**N5-Ethylglutamine**

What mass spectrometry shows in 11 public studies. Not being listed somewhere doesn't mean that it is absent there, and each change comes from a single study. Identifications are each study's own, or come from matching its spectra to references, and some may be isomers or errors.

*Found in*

gastrocnemius muscle (Mus musculus); 4 studies
liver (Mus musculus); 2 studies
whole animal (Caenorhabditis elegans); 1 study
latex (Hevea brasiliensis); 1 study
liver (Homo sapiens); 1 study
blood plasma (Mus musculus); 1 study
cultured cells (Porphyromonas gingivalis); 1 study

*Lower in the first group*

7 days hindlimb immobilization vs control — gastrocnemius muscle of 11-week-old male C57BL/6J mice — 2.1× (n=4)
48 h fasting vs control — gastrocnemius muscle of 4-month-old male C57BL/6J mice — 2.2× (n=4)